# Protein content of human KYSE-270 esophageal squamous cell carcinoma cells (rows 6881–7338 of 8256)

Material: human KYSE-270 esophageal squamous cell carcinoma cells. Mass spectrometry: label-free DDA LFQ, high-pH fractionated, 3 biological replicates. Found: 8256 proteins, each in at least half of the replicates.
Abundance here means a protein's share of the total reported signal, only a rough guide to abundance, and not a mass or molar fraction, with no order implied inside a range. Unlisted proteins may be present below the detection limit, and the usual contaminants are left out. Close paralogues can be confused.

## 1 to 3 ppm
gene name	protein id	description
ABCA7	Q8IZY2	Phospholipid-transporting ATPase ABCA7
ABCC10	Q5T3U5	ATP-binding cassette sub-family C member 10
ABCG2	Q9UNQ0	Broad substrate specificity ATP-binding cassette transporter ABCG2
ABHD13	Q7L211	Protein ABHD13
ABHD14A	Q9BUJ0	Protein ABHD14A
ABHD17A	Q96GS6	Alpha/beta hydrolase domain-containing protein 17A
ABLIM2	Q6H8Q1	Actin-binding LIM protein 2
ABLIM3	O94929	Actin-binding LIM protein 3
ABRAXAS1	Q6UWZ7	BRCA1-A complex subunit Abraxas 1
ACD	Q96AP0	Adrenocortical dysplasia protein homolog
ACOT4	Q8N9L9	Peroxisomal succinyl-coenzyme A thioesterase
ACTB	P60709	Actin, cytoplasmic 1
ACTN2	P35609	Alpha-actinin-2
ACVR1	Q04771	Activin receptor type-1
ADCY6	O43306	Adenylate cyclase type 6
AEBP2	Q6ZN18	Zinc finger protein AEBP2
AGAP2	Q99490	Arf-GAP with GTPase, ANK repeat and PH domain-containing protein 2
AGPAT4	Q9NRZ5	1-acyl-sn-glycerol-3-phosphate acyltransferase delta
AHCYL2	Q96HN2	Adenosylhomocysteinase 3
AKAP10	O43572	A-kinase anchor protein 10, mitochondrial
AKAP5	P24588	A-kinase anchor protein 5
AKT2	P31751	RAC-beta serine/threonine-protein kinase
ALAS1	P13196	5-aminolevulinate synthase, non-specific, mitochondrial
ALG14	Q96F25	UDP-N-acetylglucosamine transferase subunit ALG14
ALG8	Q9BVK2	Dolichyl pyrophosphate Glc1Man9GlcNAc2 alpha-1,3-glucosyltransferase
ALX4	Q9H161	Homeobox protein aristaless-like 4
ANKRD26	Q9UPS8	Ankyrin repeat domain-containing protein 26
ANTKMT	Q9BQD7	Adenine nucleotide translocase lysine N-methyltransferase
AP4E1	Q9UPM8	AP-4 complex subunit epsilon-1
APEX2	Q9UBZ4	DNA-(apurinic or apyrimidinic site) endonuclease 2
APOL1	O14791	Apolipoprotein L1
APOL3	O95236	Apolipoprotein L3
ARAP3	Q8WWN8	Arf-GAP with Rho-GAP domain, ANK repeat and PH domain-containing protein 3
ARHGAP18	Q8N392	Rho GTPase-activating protein 18
ARHGAP27	Q6ZUM4	Rho GTPase-activating protein 27
ARHGAP5	Q13017	Rho GTPase-activating protein 5
ARHGEF40	Q8TER5	Rho guanine nucleotide exchange factor 40
ARID3A	Q99856	AT-rich interactive domain-containing protein 3A
ASB7	Q9H672	Ankyrin repeat and SOCS box protein 7
ASDURF	L0R819	ASNSD1 upstream open reading frame protein
ASIC1	P78348	Acid-sensing ion channel 1
ATG16L1	Q676U5	Autophagy-related protein 16-1
ATG2B	Q96BY7	Autophagy-related protein 2 homolog B
ATP6V0D2	Q8N8Y2	V-type proton ATPase subunit d 2
ATP8B1	O43520	Phospholipid-transporting ATPase IC
ATXN7L3B	Q96GX2	Ataxin-7-like protein 3B
AXL	P30530	Tyrosine-protein kinase receptor UFO
B3GNT5	Q9BYG0	Lactosylceramide 1,3-N-acetyl-beta-D-glucosaminyltransferase
B9D2	Q9BPU9	B9 domain-containing protein 2
BCAP29	Q9UHQ4	B-cell receptor-associated protein 29
BCL9	O00512	B-cell CLL/lymphoma 9 protein
BCLAF3	A2AJT9	BCLAF1 and THRAP3 family member 3
BEGAIN	Q9BUH8	Brain-enriched guanylate kinase-associated protein
BIN3	Q9NQY0	Bridging integrator 3
BIRC2	Q13490	Baculoviral IAP repeat-containing protein 2
BLOC1S6	Q9UL45	Biogenesis of lysosome-related organelles complex 1 subunit 6
BMAL1	O00327	Basic helix-loop-helix ARNT-like protein 1
BOLA1	Q9Y3E2	BolA-like protein 1
BRIP1	Q9BX63	Fanconi anemia group J protein
BRPF3	Q9ULD4	Bromodomain and PHD finger-containing protein 3
C1GALT1C1	Q96EU7	C1GALT1-specific chaperone 1
C1orf50	Q9BV19	Uncharacterized protein C1orf50
C2CD2	Q9Y426	C2 domain-containing protein 2
C3orf33	Q6P1S2	Protein C3orf33
CALCOCO1	Q9P1Z2	Calcium-binding and coiled-coil domain-containing protein 1
CAMSAP2	Q08AD1	Calmodulin-regulated spectrin-associated protein 2
CBFA2T2	O43439	Protein CBFA2T2
CCDC77	Q9BR77	Coiled-coil domain-containing protein 77
CCN2	P29279	CCN family member 2
CCP110	O43303	Centriolar coiled-coil protein of 110 kDa
CD302	Q8IX05	CD302 antigen
CD99L2	Q8TCZ2	CD99 antigen-like protein 2
CDA	P32320	Cytidine deaminase
CDCA4	Q9BXL8	Cell division cycle-associated protein 4
CDH13	P55290	Cadherin-13
CDK10	Q15131	Cyclin-dependent kinase 10
CDK17	Q00537	Cyclin-dependent kinase 17
CDT1	Q9H211	DNA replication factor Cdt1
CDX2	Q99626	Homeobox protein CDX-2
CELSR1	Q9NYQ6	Cadherin EGF LAG seven-pass G-type receptor 1
CEND1	Q8N111	Cell cycle exit and neuronal differentiation protein 1
CENPM	Q9NSP4	Centromere protein M
CENPP	Q6IPU0	Centromere protein P
CEP162	Q5TB80	Centrosomal protein of 162 kDa
CEP20	Q96NB1	Centrosomal protein 20
CEP57	Q86XR8	Centrosomal protein of 57 kDa
CHD9	Q3L8U1	Chromodomain-helicase-DNA-binding protein 9
CHURC1	Q8WUH1	Protein Churchill
CLCN6	P51797	H(+)/Cl(-) exchange transporter 6
CLDN11	O75508	Claudin-11
CLN3	Q13286	Battenin
CLSTN2	Q9H4D0	Calsyntenin-2
CNK3/IPCEF1/CNKSR3	G9CGD6	CNK3/IPCEF1 fusion protein
COA5	Q86WW8	Cytochrome c oxidase assembly factor 5
COMMD6	Q7Z4G1	COMM domain-containing protein 6
COMMD7	Q86VX2	COMM domain-containing protein 7
COX10	Q12887	Protoheme IX farnesyltransferase, mitochondrial
COX18	Q8N8Q8	Cytochrome c oxidase assembly protein COX18, mitochondrial
CRACR2A	Q9BSW2	EF-hand calcium-binding domain-containing protein 4B
CRCP	O75575	DNA-directed RNA polymerase III subunit RPC9
CRIPT	Q9P021	Cysteine-rich PDZ-binding protein
CRTC2	Q53ET0	CREB-regulated transcription coactivator 2
CRTC3	Q6UUV7	CREB-regulated transcription coactivator 3
CRY2	Q49AN0	Cryptochrome-2
CTDSP1	Q9GZU7	Carboxy-terminal domain RNA polymerase II polypeptide A small phosphatase 1
CTSS	P25774	Cathepsin S
CUEDC2	Q9H467	CUE domain-containing protein 2
CYB5D2	Q8WUJ1	Neuferricin
CYP4F11	Q9HBI6	Cytochrome P450 4F11
DCAF10	Q5QP82	DDB1- and CUL4-associated factor 10
DCUN1D3	Q8IWE4	DCN1-like protein 3
DDHD2	O94830	Triacylglycerol hydrolase DDHD2
DENND1A	Q8TEH3	DENN domain-containing protein 1A
DENND3	A2RUS2	DENN domain-containing protein 3
DENND4A	Q7Z401	C-myc promoter-binding protein
DESI2	Q9BSY9	Deubiquitinase DESI2
DGKZ	Q13574	Diacylglycerol kinase zeta
DMRTA2	Q96SC8	Doublesex- and mab-3-related transcription factor A2
DNAJC14	Q6Y2X3	DnaJ homolog subfamily C member 14
DNAJC21	Q5F1R6	DnaJ homolog subfamily C member 21
DNAJC30	Q96LL9	DnaJ homolog subfamily C member 30, mitochondrial
DONSON	Q9NYP3	Protein downstream neighbor of Son
DOP1B	Q9Y3R5	Protein DOP1B
DPAGT1	Q9H3H5	UDP-N-acetylglucosamine--dolichyl-phosphate N-acetylglucosaminephosphotransferase
DRAM2	Q6UX65	DNA damage-regulated autophagy modulator protein 2
DTNA	Q9Y4J8	Dystrobrevin alpha
DUOXA1	Q1HG43	Dual oxidase maturation factor 1
DVL3	Q92997	Segment polarity protein dishevelled homolog DVL-3
DYNC2LI1	Q8TCX1	Cytoplasmic dynein 2 light intermediate chain 1
EAF1	Q96JC9	ELL-associated factor 1
EEF1AKMT4-ECE2/ECE2	P0DPD8	EEF1AKMT4-ECE2 readthrough transcript protein
EFNB3	Q15768	Ephrin-B3
EGLN1	Q9GZT9	Egl nine homolog 1
ELK3	P41970	ETS domain-containing protein Elk-3
ELOVL7	A1L3X0	Very long chain fatty acid elongase 7
EPS8L1	Q8TE68	Epidermal growth factor receptor kinase substrate 8-like protein 1
ERO1B	Q86YB8	ERO1-like protein beta
ETFRF1	Q6IPR1	Electron transfer flavoprotein regulatory factor 1
ETV3	P41162	ETS translocation variant 3
EZH1	Q92800	Histone-lysine N-methyltransferase EZH1
FAM118A	Q9NWS6	Protein FAM118A
FAM171A2	A8MVW0	Protein FAM171A2
FAM210B	Q96KR6	Protein FAM210B, mitochondrial
FANCG	O15287	Fanconi anemia group G protein
FBRS	Q9HAH7	Probable fibrosin-1
FBXL19	Q6PCT2	F-box/LRR-repeat protein 19
FBXO30	Q8TB52	F-box only protein 30
FBXW9	Q5XUX1	F-box/WD repeat-containing protein 9
FICD	Q9BVA6	Protein adenylyltransferase FICD
FKBPL	Q9UIM3	FK506-binding protein-like
FLCN	Q8NFG4	Folliculin
FMNL1	O95466	Formin-like protein 1
FNBP1	Q96RU3	Formin-binding protein 1
FOXM1	Q08050	Forkhead box protein M1
FREM2	Q5SZK8	FRAS1-related extracellular matrix protein 2
FRRS1	Q6ZNA5	Ferric-chelate reductase 1
FXYD6	Q9H0Q3	FXYD domain-containing ion transport regulator 6
GATA6	Q92908	Transcription factor GATA-6
GEMIN8	Q9NWZ8	Gem-associated protein 8
GFRA3	O60609	GDNF family receptor alpha-3
GGPS1	O95749	Geranylgeranyl pyrophosphate synthase
GLRX	P35754	Glutaredoxin-1
GPR39	O43194	G-protein coupled receptor 39
GRHL1	Q9NZI5	Grainyhead-like protein 1 homolog
GSK3A	P49840	Glycogen synthase kinase-3 alpha
HAUS4	Q9H6D7	HAUS augmin-like complex subunit 4
HDAC8	Q9BY41	Histone deacetylase 8
HECTD4	Q9Y4D8	Probable E3 ubiquitin-protein ligase HECTD4
HEG1	Q9ULI3	Protein HEG homolog 1
HFE	Q30201	Hereditary hemochromatosis protein
HIC1	Q14526	Hypermethylated in cancer 1 protein
HIKESHI	Q53FT3	Protein Hikeshi
HLCS	P50747	Biotin--protein ligase
HMGN4	O00479	High mobility group nucleosome-binding domain-containing protein 4
HMOX1	P09601	Heme oxygenase 1
HOXB6	P17509	Homeobox protein Hox-B6
HOXC4	P09017	Homeobox protein Hox-C4
HPCAL4	Q9UM19	Hippocalcin-like protein 4
ID1	P41134	DNA-binding protein inhibitor ID-1
IFT22	Q9H7X7	Intraflagellar transport protein 22 homolog
IFT43	Q96FT9	Intraflagellar transport protein 43 homolog
ING4	Q9UNL4	Inhibitor of growth protein 4
INPP4A	Q96PE3	Inositol polyphosphate-4-phosphatase type I A
INTS6L	Q5JSJ4	Integrator complex subunit 6-like
ISM2	Q6H9L7	Isthmin-2
ITPRIPL1	Q6GPH6	Inositol 1,4,5-trisphosphate receptor-interacting protein-like 1
IVNS1ABP	Q9Y6Y0	Influenza virus NS1A-binding protein
JTB	O76095	Protein JTB
KCTD2	Q14681	BTB/POZ domain-containing protein KCTD2
KIAA1191	Q96A73	Putative monooxygenase p33MONOX
KIF1C	O43896	Kinesin-like protein KIF1C
KIF7	Q2M1P5	Kinesin-like protein KIF7
KIFC3	Q9BVG8	Kinesin-like protein KIFC3
KLHDC10	Q6PID8	Kelch domain-containing protein 10
KLHDC4	Q8TBB5	Kelch domain-containing protein 4
KREMEN2	Q8NCW0	Kremen protein 2
KSR1	Q8IVT5	Kinase suppressor of Ras 1
LAGE3	Q14657	EKC/KEOPS complex subunit LAGE3
LARP1B	Q659C4	La-related protein 1B
LDHD	Q86WU2	Probable D-lactate dehydrogenase, mitochondrial
LEPROT	O15243	Leptin receptor gene-related protein
LIMD2	Q9BT23	LIM domain-containing protein 2
LIPT2	A6NK58	Octanoyl-[acyl-carrier-protein]:protein N-octanoyltransferase LIPT2, mitochondrial
LMLN	Q96KR4	Leishmanolysin-like peptidase
LNX2	Q8N448	Ligand of Numb protein X 2
LPGAT1	Q92604	Acyl-CoA:lysophosphatidylglycerol acyltransferase 1
LRIG3	Q6UXM1	Leucine-rich repeats and immunoglobulin-like domains protein 3
LRRC3	Q9BY71	Leucine-rich repeat-containing protein 3
LRRC4B	Q9NT99	Leucine-rich repeat-containing protein 4B
LSM11	P83369	U7 snRNA-associated Sm-like protein LSm11
LY6K	Q17RY6	Lymphocyte antigen 6K
LYSET	Q8N6I4	Lysosomal enzyme trafficking factor
MAGEB1	P43366	Melanoma-associated antigen B1
MAGED4	Q96JG8	Melanoma-associated antigen D4
MAGI1	Q96QZ7	Membrane-associated guanylate kinase, WW and PDZ domain-containing protein 1
MALT1	Q9UDY8	Mucosa-associated lymphoid tissue lymphoma translocation protein 1
MAN2B2	Q9Y2E5	Epididymis-specific alpha-mannosidase
MANBA	O00462	Beta-mannosidase
MAP3K6	O95382	Mitogen-activated protein kinase kinase kinase 6
MARF1	Q9Y4F3	Meiosis regulator and mRNA stability factor 1
MBOAT1	Q6ZNC8	Membrane-bound glycerophospholipid O-acyltransferase 1
MCM9	Q9NXL9	DNA helicase MCM9
MCOLN3	Q8TDD5	Mucolipin-3
MDK	P21741	Midkine
MEIS2/MEIS3P1/MEIS3	O14770	Homeobox protein Meis2
MFAP3	P55082	Microfibril-associated glycoprotein 3
MICALL1	Q8N3F8	MICAL-like protein 1
MKS1	Q9NXB0	Tectonic-like complex member MKS1
MLLT11	Q13015	Protein AF1q
MMACHC	Q9Y4U1	Cyanocobalamin reductase / alkylcobalamin dealkylase
MPC1	Q9Y5U8	Mitochondrial pyruvate carrier 1
MRNIP	Q6NTE8	MRN complex-interacting protein
MSANTD4	Q8NCY6	Myb/SANT-like DNA-binding domain-containing protein 4
MSL3	Q8N5Y2	MSL complex subunit 3
MT-CYB	P00156	Cytochrome b
MTERF1	Q99551	Transcription termination factor 1, mitochondrial
MTMR10	Q9NXD2	Myotubularin-related protein 10
MTMR2	Q13614	Phosphatidylinositol-3,5-bisphosphate 3-phosphatase MTMR2
MXRA7	P84157	Matrix-remodeling-associated protein 7
MYBL2	P10244	Myb-related protein B
MYSM1	Q5VVJ2	Deubiquitinase MYSM1
MZT2B	Q6NZ67	Mitotic-spindle organizing protein 2B
N4BP2L2	Q92802	NEDD4-binding protein 2-like 2
NAGPA	Q9UK23	N-acetylglucosamine-1-phosphodiester alpha-N-acetylglucosaminidase
NCS1	P62166	Neuronal calcium sensor 1
NDFIP1	Q9BT67	NEDD4 family-interacting protein 1
NDUFV3	P56181	NADH dehydrogenase [ubiquinone] flavoprotein 3, mitochondrial
NEU3	Q9UQ49	Sialidase-3
NEURL4	Q96JN8	Neuralized-like protein 4
NFATC1	O95644	Nuclear factor of activated T-cells, cytoplasmic 1
NGLY1	Q96IV0	Peptide-N(4)-(N-acetyl-beta-glucosaminyl)asparagine amidase
NME6	O75414	Nucleoside diphosphate kinase 6
NMT2	O60551	Glycylpeptide N-tetradecanoyltransferase 2
NOMO1	Q15155	BOS complex subunit NOMO1
NPDC1	Q9NQX5	Neural proliferation differentiation and control protein 1
NPR3	P17342	Atrial natriuretic peptide receptor 3
NR2C2AP	Q86WQ0	Nuclear receptor 2C2-associated protein
NR3C1	P04150	Glucocorticoid receptor
NRXN1	Q9ULB1	Neurexin-1
NXT2	Q9NPJ8	NTF2-related export protein 2
NYNRIN	Q9P2P1	Protein NYNRIN
ONECUT2	O95948	One cut domain family member 2
OSBPL10	Q9BXB5	Oxysterol-binding protein-related protein 10
OSBPL6	Q9BZF3	Oxysterol-binding protein-related protein 6
PAAT	Q9H8K7	ATPase PAAT
PABIR2	Q7Z309	PABIR family member 2
PAFAH2	Q99487	Platelet-activating factor acetylhydrolase 2, cytoplasmic
PARP16	Q8N5Y8	Protein mono-ADP-ribosyltransferase PARP16
PCBD2	Q9H0N5	Pterin-4-alpha-carbinolamine dehydratase 2
PCGF2	P35227	Polycomb group RING finger protein 2
PDE8A	O60658	High affinity cAMP-specific and IBMX-insensitive 3',5'-cyclic phosphodiesterase 8A
PDGFA	P04085	Platelet-derived growth factor subunit A
PDXP	Q96GD0	Chronophin
PECR	Q9BY49	Peroxisomal trans-2-enoyl-CoA reductase
PFKFB4	Q16877	6-phosphofructo-2-kinase/fructose-2,6-bisphosphatase 4
PHLDA1	Q8WV24	Pleckstrin homology-like domain family A member 1
PI4KB	Q9UBF8	Phosphatidylinositol 4-kinase beta
PIEZO1	Q92508	Piezo-type mechanosensitive ion channel component 1
PIGX	Q8TBF5	GPI alpha-1,4-mannosyltransferase I, stabilizing subunit
PIK3R2	O00459	Phosphatidylinositol 3-kinase regulatory subunit beta
PIM1	P11309	Serine/threonine-protein kinase pim-1
PITX2	Q99697	Pituitary homeobox 2
PJA2	O43164	E3 ubiquitin-protein ligase Praja-2
PLCD3	Q8N3E9	1-phosphatidylinositol 4,5-bisphosphate phosphodiesterase delta-3
PLEKHA6	Q9Y2H5	Pleckstrin homology domain-containing family A member 6
PLEKHA8P1/PLEKHA8	O95397	Putative protein PLEKHA9
PLXDC2	Q6UX71	Plexin domain-containing protein 2
PNKP	Q96T60	Bifunctional polynucleotide phosphatase/kinase
PNMA1	Q8ND90	Paraneoplastic antigen Ma1
PNPLA2	Q96AD5	Patatin-like phospholipase domain-containing protein 2
POLR2M	P0CAP2	DNA-directed RNA polymerase II subunit GRINL1A
PORCN	Q9H237	Protein-serine O-palmitoleoyltransferase porcupine
PPARG	P37231	Peroxisome proliferator-activated receptor gamma
PPIP5K2	O43314	Inositol hexakisphosphate and diphosphoinositol-pentakisphosphate kinase 2
PPM1E	Q8WY54	Protein phosphatase 1E
PPP1R15B	Q5SWA1	Protein phosphatase 1 regulatory subunit 15B
PPP1R16A	Q96I34	Protein phosphatase 1 regulatory subunit 16A
PPP1R35	Q8TAP8	Protein phosphatase 1 regulatory subunit 35
PRAG1	Q86YV5	Inactive tyrosine-protein kinase PRAG1
PRODH	O43272	Proline dehydrogenase 1, mitochondrial
PTGR2	Q8N8N7	Prostaglandin reductase 2
PTK2B	Q14289	Protein-tyrosine kinase 2-beta
PTP4A1	Q93096	Protein tyrosine phosphatase type IVA 1
PTPRM	P28827	Receptor-type tyrosine-protein phosphatase mu
PUDP	Q08623	Pseudouridine-5'-phosphatase
PYGM	P11217	Glycogen phosphorylase, muscle form
PYGO2	Q9BRQ0	Pygopus homolog 2
R3HDM4	Q96D70	R3H domain-containing protein 4
RAB15	P59190	Ras-related protein Rab-15
RAB33A	Q14088	Ras-related protein Rab-33A
RABGAP1L	Q5R372	Rab GTPase-activating protein 1-like
RAC3	P60763	Ras-related C3 botulinum toxin substrate 3
RAD51D	O75771	DNA repair protein RAD51 homolog 4
RBBP9	O75884	Serine hydrolase RBBP9
RBFA	Q8N0V3	Putative ribosome-binding factor A, mitochondrial
RCBTB2	O95199	RCC1 and BTB domain-containing protein 2
REL	Q04864	Proto-oncogene c-Rel
REPS2	Q8NFH8	RalBP1-associated Eps domain-containing protein 2
RFK	Q969G6	Riboflavin kinase
RGPD5	Q99666	RANBP2-like and GRIP domain-containing protein 5/6
RGS20	O76081	Regulator of G-protein signaling 20
RHBDD2	Q6NTF9	Rhomboid domain-containing protein 2
RHBDD3	Q9Y3P4	Rhomboid domain-containing protein 3
RILPL1	Q5EBL4	RILP-like protein 1
RIMS4	Q9H426	Regulating synaptic membrane exocytosis protein 4
RMI2	Q96E14	RecQ-mediated genome instability protein 2
RNF14	Q9UBS8	E3 ubiquitin-protein ligase RNF14
RNF170	Q96K19	E3 ubiquitin-protein ligase RNF170
RNF181	Q9P0P0	E3 ubiquitin-protein ligase RNF181
RNF25	Q96BH1	E3 ubiquitin-protein ligase RNF25
ROR1	Q01973	Inactive tyrosine-protein kinase transmembrane receptor ROR1
RPGRIP1L	Q68CZ1	Protein fantom
RPS6KB1	P23443	Ribosomal protein S6 kinase beta-1
RSAD1	Q9HA92	Radical S-adenosyl methionine domain-containing protein 1, mitochondrial
RTL5	Q5HYW3	Retrotransposon Gag-like protein 5
RUSC1	Q9BVN2	AP-4 complex accessory subunit RUSC1
RWDD4	Q6NW29	RWD domain-containing protein 4
SAMD9L	Q8IVG5	Sterile alpha motif domain-containing protein 9-like
SAPCD2	Q86UD0	Suppressor APC domain-containing protein 2
SATB1	Q01826	DNA-binding protein SATB1
SAV1	Q9H4B6	Protein salvador homolog 1
SBF1	O95248	Myotubularin-related protein 5
SBF2	Q86WG5	Myotubularin-related protein 13
SCNN1A	P37088	Epithelial sodium channel subunit alpha
SECISBP2L	Q93073	Selenocysteine insertion sequence-binding protein 2-like
SERF2	P84101	Small EDRK-rich factor 2
SFMBT1	Q9UHJ3	Scm-like with four MBT domains protein 1
SGSM3	Q96HU1	Small G protein signaling modulator 3
SH3PXD2A	Q5TCZ1	SH3 and PX domain-containing protein 2A
SIK3	Q9Y2K2	Serine/threonine-protein kinase SIK3
SIKE1	Q9BRV8	Suppressor of IKBKE 1
SIPA1	Q96FS4	Signal-induced proliferation-associated protein 1
SKA2	Q8WVK7	Spindle and kinetochore-associated protein 2
SLC25A14	O95258	Brain mitochondrial carrier protein 1
SLC25A21	Q9BQT8	Mitochondrial 2-oxodicarboxylate carrier
SLC25A30	Q5SVS4	Kidney mitochondrial carrier protein 1
SLC25A36	Q96CQ1	Solute carrier family 25 member 36
SLC30A3	Q99726	Probable proton-coupled zinc antiporter SLC30A3
SLC35C2	Q9NQQ7	Solute carrier family 35 member C2
SLC39A3	Q9BRY0	Zinc transporter ZIP3
SLC6A6	P31641	Sodium- and chloride-dependent taurine transporter
SLC6A9	P48067	Sodium- and chloride-dependent glycine transporter 1
SMIM1	B2RUZ4	Small integral membrane protein 1
SMURF1	Q9HCE7	E3 ubiquitin-protein ligase SMURF1
SNAP47	Q5SQN1	Synaptosomal-associated protein 47
SNX11	Q9Y5W9	Sorting nexin-11
SNX33	Q8WV41	Sorting nexin-33
SOX17	Q9H6I2	Transcription factor SOX-17
SOX2	P48431	Transcription factor SOX-2
SPG11	Q96JI7	Spatacsin
SPPL2B	Q8TCT7	Signal peptide peptidase-like 2B
SRD5A1	P18405	3-oxo-5-alpha-steroid 4-dehydrogenase 1
SREBF1	P36956	Sterol regulatory element-binding protein 1
SRSF12	Q8WXF0	Serine/arginine-rich splicing factor 12
STARD13	Q9Y3M8	StAR-related lipid transfer protein 13
STARD3	Q14849	StAR-related lipid transfer protein 3
STBD1	O95210	Starch-binding domain-containing protein 1
STK38L	Q9Y2H1	Serine/threonine-protein kinase 38-like
STON1	Q9Y6Q2	Stonin-1
STX2	P32856	Syntaxin-2
STX3	Q13277	Syntaxin-3
SULF2	Q8IWU5	Extracellular sulfatase Sulf-2
SYTL1	Q8IYJ3	Synaptotagmin-like protein 1
TAF1A	Q15573	TATA box-binding protein-associated factor RNA polymerase I subunit A
TARS3	A2RTX5	Threonine--tRNA ligase 2, cytoplasmic
TBC1D13	Q9NVG8	TBC1 domain family member 13
TBC1D22B	Q9NU19	TBC1 domain family member 22B
TBCK	Q8TEA7	TBC domain-containing protein kinase-like protein
TBL1X	O60907	F-box-like/WD repeat-containing protein TBL1X
TEAD3	Q99594	Transcriptional enhancer factor TEF-5
TENT2	Q6PIY7	Poly(A) RNA polymerase GLD2
TERF1	P54274	Telomeric repeat-binding factor 1
TET1	Q8NFU7	Methylcytosine dioxygenase TET1
TFAP2D	Q7Z6R9	Transcription factor AP-2-delta
TFDP2	Q14188	Transcription factor Dp-2
TGIF2	Q9GZN2	Homeobox protein TGIF2
THG1L	Q9NWX6	Probable tRNA(His) guanylyltransferase
TK2	O00142	Thymidine kinase 2, mitochondrial
TLCD3A	Q8TBR7	TLC domain-containing protein 3A
TLCD4	Q96MV1	TLC domain-containing protein 4
TLK1	Q9UKI8	Serine/threonine-protein kinase tousled-like 1
TMEM106C	Q9BVX2	Transmembrane protein 106C
TMEM120A	Q9BXJ8	Transmembrane protein 120A
TMEM120B	A0PK00	Transmembrane protein 120B
TMEM143	Q96AN5	Transmembrane protein 143
TMEM147	Q9BVK8	BOS complex subunit TMEM147
TMEM238	C9JI98	Transmembrane protein 238
TMEM30B	Q3MIR4	Cell cycle control protein 50B
TMEM50B	P56557	Transmembrane protein 50B
TMEM87B	Q96K49	Transmembrane protein 87B
TMEM9B	Q9NQ34	Transmembrane protein 9B
TNFAIP8L1	Q8WVP5	Tumor necrosis factor alpha-induced protein 8-like protein 1
TNFRSF18	Q9Y5U5	Tumor necrosis factor receptor superfamily member 18
TOMM40L	Q969M1	Mitochondrial import receptor subunit TOM40B
TOMM5	Q8N4H5	Mitochondrial import receptor subunit TOM5 homolog
TOR2A	Q5JU69	Torsin-2A
TPCN1	Q9ULQ1	Two pore channel protein 1
TRAPPC10	P48553	Trafficking protein particle complex subunit 10
TRIM13	O60858	E3 ubiquitin-protein ligase TRIM13
TRNAU1AP	Q9NX07	tRNA selenocysteine 1-associated protein 1
TRPC5	Q9UL62	Short transient receptor potential channel 5
TSC2	P49815	Tuberin
TSEN15	Q8WW01	tRNA-splicing endonuclease subunit Sen15
TSKU	Q8WUA8	Tsukushi
TTC3	P53804	E3 ubiquitin-protein ligase TTC3
TTLL5	Q6EMB2	Tubulin polyglutamylase TTLL5
TTMP	Q5BVD1	TPA-induced transmembrane protein
TUBA8	Q9NY65	Tubulin alpha-8 chain
TUT7	Q5VYS8	Terminal uridylyltransferase 7
TYW3	Q6IPR3	tRNA wybutosine-synthesizing protein 3 homolog
UBAP1	Q9NZ09	Ubiquitin-associated protein 1
UBE2D1	P51668	Ubiquitin-conjugating enzyme E2 D1
UBL3	O95164	Ubiquitin-like protein 3
UBOX5	O94941	RING finger protein 37
UNC93B1	Q9H1C4	Protein unc-93 homolog B1
UQCC6	Q69YU5	Ubiquinol-cytochrome c reductase complex assembly factor 6
USF1	P22415	Upstream stimulatory factor 1
USP4	Q13107	Ubiquitin carboxyl-terminal hydrolase 4
WDR37	Q9Y2I8	WD repeat-containing protein 37
WDR41	Q9HAD4	WD repeat-containing protein 41
WDSUB1	Q8N9V3	WD repeat, SAM and U-box domain-containing protein 1
WIPI1	Q5MNZ9	WD repeat domain phosphoinositide-interacting protein 1
YAE1	Q9NRH1	Protein YAE1 homolog
YPEL5	P62699	Protein yippee-like 5
ZBTB8A	Q96BR9	Zinc finger and BTB domain-containing protein 8A
ZFPM1	Q8IX07	Zinc finger protein ZFPM1
ZMYM6	O95789	Zinc finger MYM-type protein 6
ZNF114	Q8NC26	Zinc finger protein 114
ZNF219	Q9P2Y4	Zinc finger protein 219
ZNF280D	Q6N043	Zinc finger protein 280D
ZNF324	O75467	Zinc finger protein 324A
ZNF518B	Q9C0D4	Zinc finger protein 518B
ZNF618	Q5T7W0	Zinc finger protein 618
ZNF691	Q5VV52	Zinc finger protein 691
ZNF770	Q6IQ21	Zinc finger protein 770
ZNRF2	Q8NHG8	E3 ubiquitin-protein ligase ZNRF2
ZSCAN26	Q16670	Zinc finger and SCAN domain-containing protein 26
ZZEF1	O43149	Zinc finger ZZ-type and EF-hand domain-containing protein 1